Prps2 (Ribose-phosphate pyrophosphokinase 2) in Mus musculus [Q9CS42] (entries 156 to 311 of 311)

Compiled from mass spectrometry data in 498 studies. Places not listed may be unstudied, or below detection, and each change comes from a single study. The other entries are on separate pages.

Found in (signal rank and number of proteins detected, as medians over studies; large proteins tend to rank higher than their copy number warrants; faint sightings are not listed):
- brain: #2400 of 5800 (32 studies, middle half 1300 to 2800)
- NIH-3T3 cells: #2300 of 5300 (6 studies, 1300 to 2800)
- sciatic nerve: #2300 of 5500 (6 studies, 860 to 3000)
- cerebrospinal fluid: #1700 of 2800 (1 study)
- pericytes: #2300 of 5000 (1 study)
- distal colon: #2500 of 6000 (1 study)
- ileum: #2500 of 6100 (1 study)
- embryonic stem cells: #2300 of 5000 (15 studies, middle half 810 to 2700)
- cerebral cortex: #2700 of 6500 (10 studies, middle half 2300 to 2800)
- embryonic cerebral cortex: #2600 of 6200 (2 studies, 1900 to 3300)
- liver: #2400 of 5400 (46 studies, middle half 1400 to 3100)
- visceral adipose tissue: #2600 of 6300 (2 studies, 2500 to 2700)
- fibroblasts: #3000 of 7900 (1 study)
- thalamus: #3200 of 8800 (1 study)
- aorta: #2200 of 4200 (2 studies, 2100 to 2300)
- LLC cells: #2500 of 5500 (1 study)
- subcutaneous adipose tissue: #2700 of 6200 (2 studies, 2300 to 3200)
- somites: #3000 of 7500 (1 study)
- posterior presomitic mesoderm: #3000 of 7400 (1 study)
- cortical GFP-negative cells: #2200 of 3900 (2 studies, 1700 to 2700)
- liver-recruited macrophages: #2400 of 4600 (1 study)
- heart left ventricle: #1900 of 2900 (1 study)
- bone marrow neutrophils: #2100 of 3400 (1 study)
- lung neutrophils: #2300 of 4200 (1 study)
- head: #2700 of 5800 (1 study)
- mast cells: #2900 of 6600 (1 study)
- B16-F10 cells: #3100 of 7400 (1 study)
- cerebellum: #2800 of 6300 (4 studies, 2500 to 3800)
- anterior presomitic mesoderm: #3100 of 7500 (1 study)
- epididymal white adipose tissue: #2500 of 4800 (3 studies, 1700 to 2600)
- macrophages: #2800 of 5500 (2 studies, 2500 to 3000)
- midbrain: #2600 of 5100 (1 study)
- cecum: #2400 of 4200 (1 study)
- glomerulus: #2700 of 5300 (2 studies, 1000 to 4400)
- left atrium: #2800 of 5300 (2 studies, 2500 to 3000)
- mIMCD-3 cells: #2800 of 5100 (2 studies, 2600 to 2900)
- prefrontal cortex: #3000 of 5600 (4 studies, 2800 to 3600)
- right atrium: #2900 of 5500 (2 studies, 2700 to 3200)
- cortex: #2700 of 4600 (2 studies, 1700 to 3700)
- primary neurons: #3800 of 9200 (1 study)
- glomeruli: #4000 of 9700 (1 study)
- alveolar macrophages: #2500 of 4000 (1 study)
- lineage-negative bone marrow cells: #2600 of 4000 (1 study)
- blood basophils: #2500 of 3700 (1 study)
- colon epithelial cells: #3400 of 6800 (3 studies, 2000 to 3400)
- embryo head: #3600 of 7400 (1 study)
- bone marrow inflammatory monocytes: #3500 of 6700 (1 study)
- peritoneal mast cells: #2900 of 4700 (1 study)
- ML-1 cells: #3600 of 7000 (1 study)
- cortical astrocytes: #3600 of 6500 (1 study)
- right ventricle: #3200 of 4900 (2 studies)
- left ventricle: #3200 of 5000 (2 studies, 3100 to 3400)
- adipose tissue: #3700 of 6500 (1 study)
- nucleus accumbens: #3400 of 5400 (1 study)
- E0771 cells: #3700 of 6000 (1 study)
- cortical neurons (Mus musculus with West Nile virus): #3300 of 4800 (1 study)
- dorsal root ganglion: #4500 of 8800 (2 studies, 3800 to 5200)
- testis: #4300 of 7800 (4 studies, 1000 to 4800)
- N9 microglia: #3900 of 6300 (1 study)
- neocortex: #3500 of 5100 (1 study)
- spermatogonia: #4300 of 7300 (1 study)
- hepatocytes: #4400 of 7700 (2 studies, 3900 to 4900)
- B16 cells: #3800 of 5600 (1 study)
- brown adipose tissue: #4500 of 7900 (1 study)
- liver sinusoidal endothelial cells: #4300 of 6500 (1 study)
- lung fibroblasts: #4500 of 7100 (1 study)

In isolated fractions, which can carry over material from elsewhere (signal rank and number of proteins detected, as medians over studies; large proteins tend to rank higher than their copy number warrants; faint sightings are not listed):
- cortical neurons, membranes: #110 of 1900 (1 study)
- mesothelial cells, cytosol: #210 of 4200 (1 study)
- hippocampus, cytosol: #320 of 7800 (1 study)
- cerebral cortex, cytosol: #340 of 8200 (1 study)
- mesothelial cells, membranes: #450 of 6000 (1 study)
- gonadal white adipocytes, culture medium: #480 of 6900 (1 study)
- lung, extracellular vesicles: #400 of 3600 (1 study)
- lung, nuclear extract: #640 of 7400 (1 study)
- cancer-associated fibroblasts, culture medium: #500 of 3400 (1 study)
- hepatic stellate cells, cytosol: #510 of 3100 (1 study)
- striatum, synaptosomes: #840 of 7800 (1 study)
- kidney, nuclear extract: #850 of 7200 (1 study)
- cerebral cortex, synaptosomes: #830 of 6400 (2 studies, 680 to 990)
- J774 macrophages, light membranes: #600 of 3100 (1 study)
- liver, nuclear extract: #890 of 6500 (1 study)
- small intestinal epithelial cells, cytosol: #790 of 4900 (1 study)
- hippocampus, synaptosomes: #1000 of 6400 (2 studies, 910 to 1100)
- C2C12 cells, cytoplasm: #1100 of 6900 (1 study)
- liver, cytoplasm: #1100 of 6600 (1 study)
- small intestinal epithelial cells, membranes: #1200 of 6400 (1 study)
- brain endothelial cells, extracellular vesicles: #1200 of 4900 (1 study)
- bone marrow neutrophils, neutrophil extracellular traps: #1200 of 4600 (1 study)
- hepatic stellate cells, membranes: #1100 of 3900 (1 study)
- bone marrow, cytoplasm: #1500 of 7300 (1 study)
- bone marrow neutrophils, neutrophil extracellular traps (Mus musculus with SFTS virus): #1100 of 4200 (1 study)
- pancreas, soluble fraction: #1100 of 4000 (1 study)
- stem cells, chromatin: #1300 of 4600 (1 study)
- cerebral cortex, synaptoneurosomes: #2100 of 8600 (1 study)
- bone marrow, membranes: #2200 of 8500 (1 study)
- embryonic stem cells, chromatin: #2400 of 7900 (1 study)

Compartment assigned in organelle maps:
- cytoplasm: liver

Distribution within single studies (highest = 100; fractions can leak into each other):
- kidney 100, brain 43, liver 26
- thymus 100, spleen 32, kidney 10
- kidney 100, brain 62, liver 43
- skeletal muscle 100, gonadal adipose tissue 71, brain 71, lung 67, down to heart 31
- sciatic nerve 100, dorsal spinal cord 93, dorsal root ganglion 64, paw skin 42
- fractions of neural stem cells: cytosol 100, whole 52, nucleus 10
- fractions of 4T1 cells: large extracellular vesicles 100, 2800 g pellet 82, blebbisomes 58, small extracellular vesicles 56, down to motile vesicles 8

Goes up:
- Myc knockout vs control [splenic follicular B cells from mice, sorted and activated in culture with anti-IgM and IL-4 for 24 h]: 1.6x (n=3)
- Compound 27 Elovl1 inhibitor (5 days) vs vehicle [cytoplasmic fraction of bone marrow cells from INR leukemic mice co-cultured with bone marrow endothelial cells]: 1.6x (n=3)
- Compound 27 Elovl1 inhibitor (7 days) vs vehicle [membrane fraction of bone marrow cells from INR leukemic mice co-cultured with bone marrow endothelial cells]: 1.9x (n=3)
- high-fat diet vs normal chow diet [interscapular brown adipose tissue of mice]: 1.4x (n=4)
- PD184352 (2 uM) vs no inhibitor, both GP33-stimulated for 24 h [CD8 T cells sorted from lymph nodes of P14 TCR-transgenic mice after in vitro peptide stimulation]: 1.8x (n=3)
- day 3 vs day 0 of reprogramming, wild-type [mouse embryonic fibroblasts and early iPSC colonies during reprogramming with Yamanaka factors]: 1.7x (n=3)
- day 3 vs day 0 of reprogramming, CYLD-deficient [mouse embryonic fibroblasts and early iPSC colonies during reprogramming with Yamanaka factors]: 2.3x (n=3)
- 48 h of epiblast-like cell induction vs untreated [mouse embryonic stem cells (E14TG2a) differentiated towards epiblast-like cells]: 1.6x (n=4)
- epiblast-like stem cells (72 h) vs 2iL ground state [mouse E14Tg2a embryonic stem cells]: 2.2x (n=3)
- 2iL to serum/LIF for 3 days vs 2iL [mouse E14Tg2a embryonic stem cells]: 2.1x (n=3)
- 2iL to serum/LIF for 7 days vs 2iL [mouse E14Tg2a embryonic stem cells]: 1.6x (n=3)
- CHIR99021 only (PD0325901 withdrawn) for 1 day vs 2iL [mouse E14Tg2a embryonic stem cells]: 1.9x (n=3)
- CHIR99021 only (PD0325901 withdrawn) for 3 days vs 2iL [mouse E14Tg2a embryonic stem cells]: 2x (n=3)
- epiblast-like cells (48 h differentiation) vs naive embryonic stem cells, both wild type [epiblast-like cells differentiated for 48 h from mouse J1 embryonic stem cells vs naive mouse J1 embryonic stem cells cultured in 2i/LIF]: 3x (n=3)
- heterozygous Chchd10 mutant knock-in vs wild type [heart tissue of mice]: 1.4x (n=4)
- Alpk3 W1538X mutant (control AAV9) vs wild type [hearts of adult C57BL/6J mice]: 3.4x (n=5)
- 4 weeks vs 1 week of age [kidney of C57BL/6J mice]: 1.7x (n=10)
- 4 weeks vs 1 week of age [liver of C57BL/6J mice]: 1.7x (n=10)
- tirapazamine-resistant subline (kept in 5 µM tirapazamine) vs parental line [mouse MH22a hepatoma cells]: 1.6x (n=3)

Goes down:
- wild-type C. rodentium-attached cells (6 dpi) vs uninfected [EpCAM+ colonic epithelial cells sorted from distal colon of C57BL/6 mice]: 1.7x (n=3)
- CRM12 C. rodentium-attached cells (6 dpi) vs uninfected [EpCAM+ colonic epithelial cells sorted from distal colon of C57BL/6 mice]: 1.7x (n=3)
- C. rodentium-attached vs non-attached cells, CRM12 infection at 6 dpi [EpCAM+ colonic epithelial cells sorted from distal colon of C57BL/6 mice]: 1.3x (n=3)
- XO vs XX wild type [female 1.8 XX mouse embryonic stem cells]: 1.5x (n=6)
- 4 weeks high-fat diet then 4 weeks chow vs 8 weeks regular chow [epididymal visceral white adipose tissue of mice]: 3.1x (n=5)
- medium from Atg7 knockout adipocytes vs medium from wild type adipocytes, both on high-fat diet [medium conditioned for 24 h by gonadal white adipose tissue adipocytes from high-fat-diet-fed mice]: 2.5x (n=4)
- type 2 diabetes (DMSO vehicle) vs healthy control [hippocampus of adult mice]: 2.4x (n=4)
- day 4 neutrophils vs day 0 progenitors, control cells [neutrophils differentiated from mouse Hoxb8 cells for 4 days vs mouse Hoxb8 cell-derived progenitors, before differentiation]: 2.2x (n=3)
- Pam3CSK4 priming then transfected Kdo2-lipid A vs untreated [immortalized bone-marrow-derived macrophages from mice]: 1.7x (n=3)
- unilateral ureteral obstruction vs sham operation [kidney of adult mice]: 1.6x (n=5)
- polypharmacy vs control, old males [left ventricle of old male C57BL/6JArc mice]: 1.6x (n=7)
- bleomycin (21 days) vs PBS, in wild type [lung of adult C57BL/6J mice]: 1.4x (n=3)
- APP NL-G-F knock-in vs wild type, 12 months old [CD11b-positive microglia isolated from cerebrum of mice]: 1.6x (n=3)
- voluntary wheel running vs sedentary, female mice at ZT16 [quadriceps muscle of young mice]: 1.7x (n=3)

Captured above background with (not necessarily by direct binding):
- PSD95 turboID vs cytosolic turboID [streptavidin pull-downs of biotinylated proteins from mouse cortical neurons]: 2.4x (n=2)
- B2 SINE 5' fragment RNA pull-down vs biotin-only pull-down [sciatic nerve axoplasm of mice, pulled down with biotinylated RNA]: 3.9x (n=3)

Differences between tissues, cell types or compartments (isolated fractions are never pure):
- MoVes vs small EVs [extracellular vesicles from mouse 4T1 breast cancer cells]: 6.4x lower (n=3)
- MoVes vs large EVs [extracellular vesicles from mouse 4T1 breast cancer cells]: 15x lower (n=3)
- brain capillary fraction vs whole brain lysate [Mus musculus]: 3.3x lower (n=4)
- kidney vs brain [Mus musculus]: 2.3x higher (n=2)
- kidney vs brain [Mus musculus]: 1.6x higher (n=2)
- liver vs brain [Mus musculus]: 1.7x lower (n=2)
- liver vs brain [Mus musculus]: 1.5x lower (n=2)
- nucleus vs whole cell input [mouse neural stem cells]: 5.3x lower (n=4)
- nucleus vs cytosol [mouse neural stem cells]: 9.9x lower (n=4)
- sorted mast cells vs total peritoneal exudate cells [Mus musculus]: 2.1x lower (n=6)
- pDC vs cDC1 [Mus musculus]: 1.7x higher (n=4)
- pDC vs cDC2 [Mus musculus]: 1.7x higher (n=4)
- TIS vs parental cell lysate [Mus musculus T-cell blasts]: 4.3x lower (n=3)
- TIS vs parental cell lysate [Mus musculus T-cell blasts]: 7.7x lower (n=3)
- exosomes vs parental cell lysate [Mus musculus T-cell blasts]: 1.9x lower (n=3)
- thymus vs spleen [Mus musculus]: 2.7x higher (n=3)

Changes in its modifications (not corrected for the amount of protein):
- Y245 phosphotyrosine (Q9CS42): Fgfr2 lacking exon 18 vs full-length Fgfr2 [mouse NMuMG mammary epithelial cells stably expressing the indicated construct]: 1.5x higher (n=3)